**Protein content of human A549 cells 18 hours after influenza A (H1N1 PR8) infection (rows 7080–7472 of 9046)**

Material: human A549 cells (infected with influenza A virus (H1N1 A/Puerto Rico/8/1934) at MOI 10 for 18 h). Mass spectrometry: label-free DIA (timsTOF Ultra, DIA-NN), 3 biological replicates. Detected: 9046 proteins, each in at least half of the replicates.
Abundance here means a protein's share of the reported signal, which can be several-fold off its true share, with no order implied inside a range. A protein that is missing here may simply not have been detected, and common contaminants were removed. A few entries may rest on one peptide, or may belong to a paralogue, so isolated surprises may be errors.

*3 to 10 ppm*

- ABCA1
- ABCA3
- ABRACL
- ACADL
- ACOT11
- ACOT4
- ACTR3B
- ADGRL2
- AGO3
- AJUBA
- AKIRIN2
- ALG12
- ALKBH2
- AMOTL1
- AMOTL2
- ANKRD11
- ANKRD26
- ANLN
- ANTXR2
- AP5M1
- APOL6
- ARHGAP11A
- ARHGAP39
- ARHGEF37
- ARL13B
- ASB3
- ASNSD1
- ATAD5
- ATXN1
- AURKA
- AXDND1
- B3GALT6
- BACH1
- BANP
- BAZ2B
- BBS1
- BBS2
- BBS4
- BCAS1
- BCL2L12
- BCL7B
- BCLAF3
- BHLHA15
- BICD1
- BOLA1
- BRMS1L
- BTBD9
- BTN3A3
- C1GALT1
- C1R
- C9orf40
- CABIN1
- CAMKMT
- CCDC120
- CCDC28A
- CCDC77
- CD14
- CD320
- CD40
- CD99L2
- CDC20
- CDC25B
- CDC42EP1
- CDC45
- CDCA2
- CDCA5
- CDCA8
- CDH17
- CDK11A
- CDPF1
- CDR2
- CDYL
- CELSR1
- CENPK
- CEP152
- CEP43
- CGN
- CHFR
- CHIC2
- CHML
- CIB1
- CIBAR1
- CLCN5
- CLCN6
- CLN3
- CNNM2
- COBLL1
- COL7A1
- COPZ2
- CORO2A
- COX18
- CREBZF
- CREG1
- CUL9
- DALRD3
- DCAF5
- DCP2
- DEPDC7
- DGCR8
- DGKE
- DGKH
- DIAPH3
- DIPK1A
- DLG3
- DNAJB9
- DNAJC25
- DNAL1
- DNAL4
- DPY19L3
- DROSHA
- DXO
- DYNC2I1
- DYRK1B
- EDEM2
- EEF1AKMT2
- EOLA1
- EXOSC1
- FAM193A
- FANCA
- FANCF
- FASTKD1
- FBXL12
- FBXL3
- FBXL6
- FBXL8
- FBXO9
- FBXW2
- FEM1C
- FER
- FGD1
- FIZ1
- FOSL2
- FOXP4
- FURIN
- GAB1
- GAB2
- GABRB3
- GAS2L3
- GEN1
- GGA2
- GGNBP2
- GMNN
- GOLT1B
- GPRASP2
- GRAMD4
- GTF2A1
- HACD2
- HECW1
- HHEX
- HMGA2
- HSP90AB3P
- IFNGR1
- IFT46
- ING4
- INO80
- INPP5B
- INPP5E
- IRF1
- IRS1
- ITFG2
- ITGA1
- ITPRIPL2
- KAT14
- KAZN
- KCNN4
- KDM1B
- KIAA2013
- KIF20B
- KLF3
- KLHDC7A
- KLHL12
- KLHL22
- KLHL36
- KMT2E
- KMT5B
- LAMA5
- LDHD
- LETMD1
- LIN54
- LIPT2
- LMTK2
- LRATD2
- LRCH4
- LRRC8C
- LSM1
- LYRM7
- MAU2
- MBD4
- MCF2L
- MED13L
- MED28
- MFAP3
- MFSD12
- MLLT3
- MMAA
- MOB3B
- MPND
- MRPL32
- MRPL34
- MRPL52
- MST1R
- MTHFR
- MTMR3
- MTRF1
- MUC1
- MYO5B
- MYSM1
- NAAA
- NCK2
- NCOA6
- NDFIP1
- NEDD9
- NHSL3
- NIPAL3
- NKTR
- NRG1
- NSD1
- NSUN3
- NTN4
- NUDT11
- NUDT7
- NXT2
- OGFOD2
- ORAI2
- OSBPL5
- OSBPL7
- OTUB2
- OTUD5
- P2RX4
- P3H2
- P3H3
- PBX3
- PCED1B
- PCGF5
- PCGF6
- PCNT
- PCNX3
- PDE1C
- PDE3A
- PHF1
- PHF20
- PHF8
- PHLDB1
- PHRF1
- PIAS4
- PIK3AP1
- PIK3CD
- PITPNC1
- PLEKHA3
- PLEKHA4
- PLK2
- PNPLA4
- POC5
- POLE2
- POMGNT2
- POT1
- PPM1L
- PPP1R11
- PPP1R12B
- PPP2R3A
- PRDM15
- PRDX2
- PRKCQ
- PRKCZ
- PRMT2
- PROSER1
- PSD3
- PTP4A1
- PTPRE
- PYGO2
- R3HDM1
- R3HDM2
- RAD1
- RASSF10
- RBFA
- RBL1
- RBM20
- RFX7
- RIMOC1
- RLF
- RLIM
- RNLS
- RPF1
- RPP25
- RPS6KA4
- RPS6KB2
- RUFY3
- RUNX1
- RUSC1
- RWDD2B
- SAMD9L
- SCAPER
- SDC4
- SDCCAG8
- SDHAF4
- SELENOM
- SEMA4C
- SENP2
- SENP6
- SFXN2
- SGCB
- SH3BGRL2
- SH3BP1
- SIAH1
- SIDT2
- SLC23A1
- SLC26A6
- SLC27A5
- SLC30A6
- SLC35B4
- SLC38A7
- SLC4A4
- SLC7A2
- SLC9A8
- SMPD1
- SMPDL3A
- SMURF1
- SNRNP35
- SORL1
- SORT1
- SOX13
- SPIN4
- STEAP1B
- STON2
- STXBP5
- SUMF1
- SUPT20H
- SWSAP1
- TAB3
- TADA1
- TEDC1
- TEPSIN
- TESK1
- TFAP4
- TM7SF2
- TMEM120A
- TMEM126B
- TMEM132A
- TMEM14C
- TMEM186
- TMEM242
- TMEM35B
- TMEM67
- TMPPE
- TNFAIP1
- TOMM40L
- TOP3A
- TOPBP1
- TPGS1
- TRAK1
- TRAPPC2/TRAPPC2B
- TRIM44
- TRIM59
- TRMT10A
- TSC22D1
- TSPYL2
- TTC12
- TTC39B
- TTC8
- TULP3
- TVP23B
- UBA7
- UBE3D
- UBOX5
- UBXN2A
- UCK1
- USB1
- USP30
- USP6NL
- USP9Y
- VCAN
- VRK3
- WDR47
- WDR59
- XRCC3
- ZBTB1
- ZBTB10
- ZBTB2
- ZBTB20
- ZBTB4
- ZCCHC17
- ZCCHC24
- ZCCHC4
- ZDBF2
- ZDHHC17
- ZNF208
- ZNF414
- ZNF446
- ZNF524
- ZNF644
- ZNF654
- ZNF703
- ZNF746